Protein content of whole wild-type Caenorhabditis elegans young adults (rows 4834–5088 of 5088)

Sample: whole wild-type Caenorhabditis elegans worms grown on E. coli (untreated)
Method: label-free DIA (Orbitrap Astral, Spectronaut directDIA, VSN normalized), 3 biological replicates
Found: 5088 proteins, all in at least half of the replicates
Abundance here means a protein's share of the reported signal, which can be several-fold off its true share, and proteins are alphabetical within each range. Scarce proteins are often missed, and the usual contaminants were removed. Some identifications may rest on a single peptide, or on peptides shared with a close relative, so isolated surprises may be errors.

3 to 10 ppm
aakg-4 CBS domain-containing protein [H2L0K0]
abl-1 Tyrosine-protein kinase abl-1 [P03949]
acbp-5 Acyl-CoA-binding domain-containing protein 6 [Q9XVJ0]
akt-2 Serine/threonine-protein kinase akt-2 [Q9XTG7]
anmt-2 Nicotinamide N-methyltransferase [Q20308]
apc-17 Anaphase-promoting complex subunit 1 [Q17883]
aqp-10 Putative aquaporin-10 [Q09369]
arp-6 Actin-like protein C08B11.6 [Q09443]
atp-6 ATP synthase subunit a [P24888]
B0228.1 Uncharacterized protein B0228.1 [Q09220]
bath-38 BTB and MATH domain-containing protein 38 [Q20681]
bath-41 BTB and MATH domain-containing protein 41 [P41886]
bed-2 BED-type domain-containing protein [A0A5K1IBA7]
best-14 Bestrophin homolog 14 [Q19978]
btb-14 BTB/POZ domain-containing protein Y57A10B.3 [Q9XWH8]
btf-1 BTAF (TBP-associated factor) homolog [G5EF07]
C01B10.9 Bis(5'-adenosyl)-triphosphatase [Q17540]
C02B10.6 Protein-tyrosine phosphatase [O44448]
C03B1.14 CHANNEL_COLICIN domain-containing protein [Q95QY5]
C06A6.2 MADF domain-containing protein [H2KYH8]
C06C3.4 Secreted protein [Q17717]
C09E7.4 HAT C-terminal dimerisation domain-containing protein [Q9N5Z0]
C11H1.9 CRAL-TRIO domain-containing protein [Q5WRP2]
C13B9.2 Uncharacterized protein C13B9.2 [Q09235]
C15B12.1 Putative sarcosine oxidase [Q18006]
C15B12.4 Autotransporter domain-containing protein [Q18005]
C16A3.6 Protein MAK16 homolog [Q18035]
C17E4.20 HOOK domain-containing protein [H2FLI6]
C30F12.2 ATPase N2B [Q95YE1]
C33F10.12 Phosphate carrier protein, mitochondrial [Q18390]
C46C2.5 DUF19 domain-containing protein [Q9U3M0]
C47D12.2 Dymeclin [Q18668]
C50B6.3 DUF3452 domain-containing protein [H2L2E3]
cam-1 Tyrosine-protein kinase receptor cam-1 [G5EGK5]
catp-4 Sodium/potassium-transporting ATPase subunit alpha [G5EFV6]
ccnk-1 Cyclin-like domain-containing protein [O17869]
ced-7 ABC transporter ced-7 [P34358]
ceh-20 Homeobox protein ceh-20 [P41779]
ceh-62 Homeobox protein ceh-62 [Q09602]
CELE_D2030.7 C2H2-type domain-containing protein [P90792]
CELE_DY3.8 SWEET sugar transporter [G5EGC1]
CELE_E01G6.2 Uncharacterized protein [Q19022]
CELE_F09F7.5 CRIB domain-containing protein [Q19275]
CELE_F10G7.10 E3 ubiquitin-protein ligase [A0A5S9MML0]
CELE_F14B8.5 Protein kinase domain-containing protein [Q3HKC5]
CELE_F16B12.6 AAA domain-containing protein [Q93520]
CELE_F17B5.8 Fuz_longin_1 domain-containing protein [A5Z2U7]
CELE_F22F4.5 DUF4265 domain-containing protein [Q7JNW8]
CELE_F22G12.5 PH domain-containing protein [A0A0K3AR51]
CELE_F25H2.6 Ceramide transfer protein [Q93569]
CELE_F31E8.4 Copper transport protein [Q19936]
CELE_F35F10.1 PAW domain-containing protein [Q9GYT3]
CELE_F40G12.11 Glutamic acid-rich protein [G5EET4]
CELE_F41B4.2 Secreted protein [H2KZE6]
CELE_F47G4.4 WD_REPEATS_REGION domain-containing protein [Q9XTS1]
CELE_F48E8.2 E2F-associated phosphoprotein [Q09395]
CELE_F49E8.7 BACK domain-containing protein [H2KZY3]
CELE_F53C11.5 Zf-C3H1 domain-containing protein [Q93763]
CELE_F54D10.5 Uncharacterized protein [Q9TZ88]
CELE_F54H5.2 Protein kinase domain-containing protein [P91332]
CELE_F55D12.1 Uncharacterized protein [Q20830]
CELE_F56B3.6 Receptor expression-enhancing protein [O45108]
CELE_K11H12.11 CUB_2 domain-containing protein [Q2L6V4]
CELE_M03C11.6 BBS2_C domain-containing protein [Q21485]
CELE_M106.7 DNA-directed RNA polymerase III subunit RPC9 [Q0G841]
CELE_R05D11.9 Sphingomyelin phosphodiesterase 4 [Q95ZR2]
CELE_R11D1.3 DUF19 domain-containing protein [Q21932]
CELE_T05A12.3 Protein SPT2 homolog [Q9GYK8]
CELE_T05B9.1 Nuclear receptor domain-containing protein [Q22215]
CELE_T11B7.5 Secreted protein [Q22390]
CELE_T12G3.2 Protein kinase domain-containing protein [D3YT30]
CELE_T14B4.1 tRNA/rRNA methyltransferase SpoU type domain-containing protein [Q22484]
CELE_T28A11.19 DUF19 domain-containing protein [P91517]
CELE_W02B12.1 Lipase_GDSL domain-containing protein [Q23119]
CELE_W02B12.11 Beta-1,4-N-acetylgalactosaminyltransferase [G5EGS9]
CELE_W03D8.3 Uncharacterized protein [O61214]
CELE_W09C3.7 Secreted protein [P91532]
CELE_Y116A8A.6 Peptidase S1 domain-containing protein [Q9U2W2]
CELE_Y39A1A.22 Xenotropic and polytropic retrovirus receptor 1 homolog [Q9XX10]
CELE_Y39E4B.5 Major facilitator superfamily (MFS) profile domain-containing protein [Q9U2K5]
CELE_Y41D4B.11 DUF1014-domain-containing protein [Q95Y11]
CELE_Y43F4B.10 Nucleus [Q8MPP5]
CELE_Y46G5A.18 R3H-associated N-terminal domain-containing protein [Q9U2F1]
CELE_Y49E10.21 RAD50-interacting protein 1 [E1B6W2]
CELE_Y51A2D.8 Cysteine proteinase [Q9XXQ7]
CELE_Y57G11C.31 Nucleotide-diphospho-sugar transferase domain-containing protein [O18253]
CELE_Y67H2A.10 C2H2-type domain-containing protein [Q86DA8]
CELE_Y75B8A.24 1-phosphatidylinositol 4-kinase [Q9XW63]
CELE_Y75B8A.8 Mediator of RNA polymerase II transcription subunit 15 [Q9XW73]
CELE_ZK105.1 DUF19 domain-containing protein [Q965Z4]
CELE_ZK1053.4 SET domain-containing protein [O45995]
CELE_ZK287.1 CRC domain-containing protein [Q23460]
CELE_ZK896.5 CUB-like domain-containing protein [Q9XUA8]
che-10 Rootletin [Q09EF7]
ckb-1 Choline kinase B1 [P46558]
clec-10 C-type LECtin [O16660]
clec-146 C-type lectin domain-containing protein [O18202]
coa-6 PRORP domain-containing protein [Q23317]
col-107 Nematode cuticle collagen N-terminal domain-containing protein [Q86S35]
col-39 Cuticle collagen 39 [Q09455]
col-97 Nematode cuticle collagen N-terminal domain-containing protein [O18286]
cyn-8 Peptidyl-prolyl cis-trans isomerase 8 [P52016]
cyp-37a1 CYtochrome P450 family [Q9XVA6]
daf-15 DAF-15 [Q68TI8]
daf-4 Cell surface receptor daf-4 [P50488]
dcaf-1 DDB1- and CUL4-associated factor homolog 1 [Q21106]
dcar-1 G-protein coupled receptors family 1 profile domain-containing protein [G5EDI0]
ddn-1 Protein containing ALS2cr12 (ALS2CR12) signature [Q95Q93]
dgk-1 Diacylglycerol kinase [Q17860]
dip-2 DMAP1-binding domain-containing protein [A0A061AD00]
dmd-7 DM domain-containing protein [O01582]
dnc-5 Dynactin subunit 5 [Q9N4I1]
dnj-8 DnaJ homolog subfamily C member 16 [Q95QQ1]
dpy-17 Cuticle collagen dpy-17 [Q20778]
dpy-31 Zinc metalloproteinase dpy-31 [P98060]
droe-4 Dietary restriction over expressed [Q9XUW9]
E02H1.6 Adenylate kinase isoenzyme 6 homolog [Q09527]
eat-17 Rab GTPase-activating protein eat-17 [S6F527]
ect-2 Protein ECT2 [Q9U364]
epg-4 Ectopic P granules protein 4 [Q20123]
epg-5 Ectopic P granules protein 5 [Q18892]
ergi-3 Endoplasmic reticulum-Golgi intermediate compartment protein 3 [Q93878]
eri-12 Enhanced RNAI (RNA interference) [Q17415]
exh-1 DUF19 domain-containing protein [O16405]
F14F9.5 Uncharacterized protein F14F9.5 [Q9GUC9]
F44B9.5 Lipid droplet-regulating VLDL assembly factor AUP1 homolog [P34426]
F46C5.1 Uncharacterized protein F46C5.1 [P52880]
F55H2.5 Putative transmembrane ascorbate-dependent reductase CYB561 homolog [P34465]
fask-1 RAP domain-containing protein [Q17532]
fbxa-101 DUF38 domain-containing protein [G5EDX9]
fbxa-156 F-box domain-containing protein [O17577]
fbxa-206 F-box domain-containing protein [G5EDK0]
fbxa-63 F-box domain-containing protein [Q95Y64]
fbxa-76 F-box domain-containing protein [Q2WF62]
fbxc-50 F-box domain-containing protein [O16541]
fnci-1 FANCI helical domain-containing protein [Q7Z151]
frl-1 GBD/FH3 domain-containing protein [A0A7R9SVK3]
fut-2 Galactoside 2-alpha-L-fucosyltransferase [P91200]
gakh-1 Protein kinase domain-containing protein [Q20483]
glb-10 Globin family profile domain-containing protein [Q18311]
glrx-22 Glutaredoxin domain-containing protein [Q3Y400]
gpch-1 G patch domain-containing protein 1 homolog [Q21827]
grk-1 G protein-coupled receptor kinase 1 [Q09537]
grl-16 Ground-like domain-containing protein [H2L083]
gst-29 Glutathione S-Transferase [Q9NAB1]
gst-43 maleylacetoacetate isomerase [Q9N4H6]
gtl-1 GTL-1 [G5ECM4]
hda-2 Putative histone deacetylase 2 [Q09440]
hmgr-1 3-hydroxy-3-methylglutaryl coenzyme A reductase [Q19207]
inpp-4b Inositol polyphosphate-4-phosphatase [Q21623]
ins-31 INSulin related [Q9TZF3]
ints-1 DUF3677 domain-containing protein [O01483]
ints-4 INTegrator complex Subunit homolog [O18167]
ints-5 Integrator complex subunit 5 [Q9U267]
klf-1 Kruppel-like factor 1 [Q9TZ64]
lab-1 Long arms of the bivalent protein 1 [Q17604]
lin-26 Transcription factor lin-26 [Q27355]
lmtr-3 Late endosomal/lysosomal adaptor and MAPK and MTOR activator 5 [Q8WQG5]
magu-4 PDZ domain-containing protein [Q20398]
marc-6 RING-type E3 ubiquitin transferase [Q400N4]
mat-1 Cell division cycle protein 27 homolog [Q9N593]
math-14 MATH domain-containing protein [F3NWW3]
mcm-3ap PCI domain-containing protein [Q19643]
mdt-22 Mediator of RNA polymerase II transcription subunit 22 [Q23679]
mel-26 Protein maternal effect lethal 26 [Q94420]
memb-1 Golgi SNAP receptor complex member 2 homolog memb-1 [P41941]
miz-1 Zmiz1 N-terminal tetratricopeptide repeat domain-containing protein [Q21970]
mml-1 Protein WBSCR14 homolog [P41846]
mtm-6 Phosphatidylinositol-3,5-bisphosphate 3-phosphatase MTMR6 [G5ED68]
mus-101 BRCT domain-containing protein [Q20129]
mut-7 Exonuclease mut-7 [P34607]
nab-1 Neurabin-1 [H2KYW1]
nape-1 N-acyl-phosphatidylethanolamine-hydrolyzing phospholipase D 1 [Q965X7]
nas-20 Zinc metalloproteinase nas-20 [Q22396]
nhr-119 Nuclear Hormone Receptor family [G4SCE4]
nhr-20 Nuclear hormone receptor family member nhr-20 [Q09565]
nhr-55 Nuclear hormone receptor family member nhr-55 [O16962]
nhr-70 Nuclear Hormone Receptor family [G5EEL3]
nkcc-1 Solute carrier family 12 member 1 [H8ESD5]
nlp-81 Neuropeptide-Like Protein [G4SP46]
orc-5 Origin recognition complex subunit 5 C-terminal domain-containing protein [Q23249]
pbo-4 Na(+)/H(+) exchanger protein 7 [G5EBK1]
pde-6 Probable 3',5'-cyclic phosphodiesterase pde-6 [Q9N2V9]
phlp-2 Protein phosphatase PHLPP-like protein [Q09564]
pifk-1 Phosphatidylinositol 4-kinase beta [Q20077]
plc-2 Phosphoinositide phospholipase C [Q9XWB7]
plpr-1 Phosphatidic acid phosphatase type 2/haloperoxidase domain-containing protein [Q22250]
popl-1 Ribonucleases P/MRP protein subunit popl-1 [Q11188]
ppk-3 1-phosphatidylinositol-3-phosphate 5-kinase [A0A8D9I628]
pqn-20 Prion-like-(Q/N-rich)-domain-bearing protein [O01505]
pqn-74 Chitin-binding type-2 domain-containing protein [Q9XUB6]
pqn-89 Prion-like-(Q/N-rich)-domain-bearing protein [Q9N2X8]
prx-10 Tryptophan--tRNA ligase, mitochondrial [C0HKD6]
ptr-25 SSD domain-containing protein [G5ECF2]
R07G3.7 Uncharacterized protein R07G3.7 [Q09424]
rab-3 Ras-related protein Rab-3 [Q94986]
rars-2 arginine--tRNA ligase [Q18316]
rei-2 Guanine nucleotide exchange factor rei-2 [Q21194]
rfip-1 FIP-RBD domain-containing protein [Q95ZS6]
rfk-1 riboflavin kinase [Q21918]
rgl-1 Ral guanine nucleotide dissociation stimulator-like 1 [Q19852]
rme-6 Receptor-mediated endocytosis protein 6 [Q9GYH7]
rpi-2 Protein XRP2 [Q966I6]
sax-3 Protein sax-3 [G5EBF1]
scc-2 Nipped-B-like protein scc-2 [Q95XZ5]
scd-2 ALK tyrosine kinase receptor homolog scd-2 [O76411]
sdpn-1 SH3 domain-containing protein [Q6AHQ8]
sek-3 mitogen-activated protein kinase kinase [Q8MPS3]
sel-8 Protein lag-3 [Q09260]
sem-4 Spalt-like protein sem-4 [G5EFF4]
slc-25a46 Solute carrier family 25 member 46 [Q9U2J0]
sma-9 Transcription factor sma-9 [Q7JM44]
sms-1 Phosphatidylcholine:ceramide cholinephosphotransferase 1 [Q9U3D4]
snn-1 ATP-grasp domain-containing protein [Q8MXU3]
soap-1 HEAT repeat-containing protein 5B [O01485]
sop-3 Mediator of RNA polymerase II transcription subunit 1.1 [Q9N4G4]
spot-1 Putative methyltransferase spot-1 [Q10950]
sta-2 Signal transducer and activator of transcription b [Q20977]
syg-2 Synaptogenesis protein syg-2 [Q9U3P2]
syx-18 t-SNARE coiled-coil homology domain-containing protein [O76413]
taf-1 Transcription initiation factor TFIID subunit 1 [G5EGM3]
taf-13 Transcription initiation factor TFIID subunit 13 [Q17957]
taf-2 Transcription initiation factor TFIID subunit 2 [Q9TYN3]
taf-3 PHD-type domain-containing protein [E9P861]
taf-5 Transcription initiation factor TFIID subunit 5 [G5EF68]
tag-123 Transmembrane 9 superfamily member [O17388]
tag-343 RNA polymerase II-associated factor 1 homolog [Q9TZM9]
tat-2 Phospholipid-transporting ATPase [U4PBV8]
tbc-1 TBC1 domain family member 23 [Q93534]
tcab-1 WD_REPEATS_REGION domain-containing protein [Q8WQB4]
tlf-1 TATA box-binding protein-like 1 [B2D6P4]
toca-2 Transducer of Cdc42-dependent actin assembly protein 2 homolog [Q9XUS7]
tofu-1 Schlafen-like protein 1 [O17608]
tpa-1 Protein kinase C-like 1 [P34722]
tsen-2 tRNA-intron lyase [Q9U218]
ttc-17 TPR_REGION domain-containing protein [Q22554]
ttr-44 Transthyretin-like family protein [Q18878]
ttr-46 Transthyretin-like protein 46 [Q22285]
ugt-50 Putative UDP-glucuronosyltransferase ugt-50 [Q22295]
ule-4 UPF0375 protein ule-4 [O62053]
unc-120 Serum response factor homolog [Q18955]
unc-64 Syntaxin-1A homolog [O16000]
unc-68 Ryanodine receptor [A0A2C9C3E8]
valv-1 LIM zinc-binding domain-containing protein [Q17522]
vep-1 Myb-like domain-containing protein [O01441]
vet-1 Very Early Transcript [O01861]
vps-15 non-specific serine/threonine protein kinase [Q23669]
vps-24 Charged multivesicular body protein 3 [Q9GYK4]
vps-39 Vacuolar protein sorting-associated protein 39 homolog [Q1ZXS5]
vps-54 Vacuolar protein sorting-associated protein 54 [Q22639]
wrm-1 Armadillo repeat-containing protein wrm-1 [Q10953]
xnd-1 X chromosome NonDisjunction factor [O45134]
Y45F10C.2/C08F11.12 UPF0375 protein Y45F10C.2 [O45941]
ZK637.14 Uncharacterized RING finger protein ZK637.14 [P30631]
zyg-11 Early embryogenesis protein zyg-11 [P21541]